## Lipid species in human blood plasma before a control fat test meal

Healthy adult volunteers gave blood plasma at the start of test days in a crossover nutrition study, before eating a test meal made with a blend of corn, safflower, sunflower and olive oils. Plasma lipids were extracted with methanol and methyl tert-butyl ether and measured by reversed-phase liquid chromatography–mass spectrometry in positive ion mode. Amounts were estimated against one added internal standard per lipid class. Lipids are named by class and total carbons:double bonds across their fatty chains, so a name such as TG 52:2 can cover several different chain combinations.

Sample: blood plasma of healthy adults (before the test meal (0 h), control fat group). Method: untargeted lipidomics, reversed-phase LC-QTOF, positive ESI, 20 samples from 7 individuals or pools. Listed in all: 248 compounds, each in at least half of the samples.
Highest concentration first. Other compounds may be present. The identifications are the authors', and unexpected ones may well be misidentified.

  PC 34:2
  TG 52:2
  TG 52:3
  PC 36:2
  PC 36:4
  PC 34:1
  PC 36:3
  PC 38:4
  TG 50:2
  PC 38:6
  TG 54:3
  TG 52:4
  TG 54:4
  SM 34:1;O2
  CE 18:2
  TG 50:1
  PC 38:5
  TG 54:5
  LPC 16:0
  PC 38:3
  TG 50:3
  PC 36:1
  TG 48:1
  SM 42:2;O2
  PC 40:6
  LPC 18:2
  CE 16:0
  SM 40:1;O2
  PC 36:5
  TG 54:6
  TG 54:2
  PC O-38:5
  SM 42:3;O2
  LPC 18:0
  TG 56:6
  TG 52:1
  SM 40:2;O2
  PC 32:1
  PC 35:2
  TG 56:7
  PC 34:3
  PC 32:0
  SM 36:1;O2
  PC P-36:4 or PC O-36:5
  SM 36:2;O2
  CE 20:4
  TG 56:5
  TG 48:2
  PC 40:5
  LPC 18:1
  SM 34:2;O2
  SM 42:1;O2
  TG 52:5
  SM 38:1;O2
  TG 51:2
  PC O-38:4
  PC P-34:2 or PC O-34:3
  SM 32:1;O2
  TG 48:0
  SM 41:1;O2
  CE 18:1
  SM 41:2;O2
  TG 53:2
  Cholesterol
  TG 51:3
  PC 40:7
  TG 50:4
  TG 53:3
  TG 46:0
  TG 56:8
  PC O-38:6 or PC P-38:5
  Cer 42:1;O2
  PC 30:0
  PC 33:2
  TG 50:0
  SM 33:1;O2
  PC 33:1
  PC O-34:2
  PC 32:2
  LPC 20:4
  SM 38:2;O2
  TG 54:0
  TG 52:0
  TG 49:1
  PC 35:1
  TG 49:2
  TG 56:4
  SM 39:1;O2
  TG 46:1
  PC 34:0
  TG 54:7
  TG 48:3
  TG 64:2
  SM 34:0
  Cer 42:2;O2
  PC 40:4
  PC 37:4
  PC 38:2
  TG 53:4
  TG 51:1
  TG 54:1
  PC O-32:0
  TG 58:8
  Cer 40:1;O2
  PC O-36:2
  TG 56:0
  TG 44:0
  Cer 41:1;O2
  TG 49:0
  TG 56:3
  PC 35:4
  PC O-36:3
  PC P-40:4 or PC O-40:5
  PC 34:4
  PE P-38:4 or PE O-38:5
  PC 37:2
  TG 58:9
  PC O-38:7 or PC P-38:6
  TG 46:2
  TG 51:4
  TG 53:0
  PC O-44:5 or PC P-44:4
  PE 38:4
  PC P-42:4 or PC O-42:5
  PC 35:3
  PC O-40:7
  TG 58:0
  LPC 20:3
  TG 42:0
  PC 40:8
  PC P-40:3 or PC O-40:4
  PC O-42:6 or PC P-42:5
  SM 43:2;O2
  PC O-40:6 or PC P-40:5
  TG 52:6
  TG 44:1
  TG 58:1
  PE P-36:4 or PE O-36:5
  TG 56:1
  TG 50:5
  TG 40:0
  TG 58:6
  PC 33:0
  TG 49:3
  CE 18:3
  PC 31:0
  DG 36:3
  LPC 16:1
  TG 56:2
  TG 58:10
  TG 48:4
  CE 20:3
  SM 36:0;O2
  PE O-38:6
  SM 32:2;O2
  TG 55:1
  PC 38:1
  TG 58:2
  TG 46:3
  PC 37:6
  CE 16:1
  LPC 14:0
  PC 37:5
  TG 53:1
  TG 56:9
  PC 38:7
  TG 55:3
  LPC 15:0
  PC 36:6
  PE O-36:3
  PC O-36:6
  TG 60:2
  PE 36:4
  TG 57:1
  PC O-40:7 or PC P-40:6
  PE 38:6
  Cer 34:1;O2
  HexCer 42:1;O2
  CE 20:5
  DG 36:5
  SM 43:1;O2
  PC O-34:0
  PC 39:4
  DG 36:2
  SM 40:0;O2
  TG 57:2
  HexCer 42:2;O2 [found in 19 of 20]
  TG 51:5
  SM 36:3;O2
  CAR 10:0
  CE 22:6
  HexCer 40:1;O2
  SM 30:1;O2
  TG 44:2
  TG 42:1
  CAR 18:1
  TG 58:3
  TG 60:1
  DG 36:4
  CAR 10:1
  PC 42:10
  TG 54:8
  LPC 20:5
  TG 60:3
  TG 62:2
  TG 59:2
  TG 56:10
  SM 32:0;O2
  PC O-42:3 or PC P-42:2
  PC 28:0 [found in 19 of 20]
  CAR 8:0
  CAR 12:0
  PE O-40:6 or PE P-40:5 [found in 19 of 20]
  Cer 38:1;O2
  TG 50:6
  PE 36:1 [found in 18 of 20]
  TG 62:3
  TG 58:5 [found in 17 of 20]
  PE O-40:5 or PE P-40:4 [found in 19 of 20]
  TG 48:5 [found in 19 of 20]
  LPC 22:5
  DG 34:1
  TG 62:1
  TG 55:2 [found in 14 of 20]
  LPE 18:2
  LPC 18:3
  TG 64:3
  TG 46:4 [found in 19 of 20]
  DG 38:5 [found in 16 of 20]
  TG 40:1 [found in 18 of 20]
  TG 58:4 [found in 17 of 20]
  TG 64:4
  CAR 18:0
  TG 60:5
  Cer 36:1;O2
  TG 59:3
  DG 38:6 [found in 17 of 20]
  TG 42:2
  DG 34:2 [found in 10 of 20]
  LPE 20:4
  TG 60:4 [found in 16 of 20]
  TG 60:6 [found in 17 of 20]
  LPE 22:3
  LPE 22:6
  TG 46:5 [found in 15 of 20]
  TG 42:3
  TG 62:4 [found in 13 of 20]
  TG 54:9 [found in 12 of 20]

Phosphatidylcholines and triacylglycerols dominate the list, with PC 34:2, PC 36:2 and PC 36:4 and the 52-carbon triacylglycerols near the top, followed by sphingomyelins and lysophosphatidylcholines. Free cholesterol and cholesteryl esters such as CE 18:2 rank far lower than their usual plasma concentrations.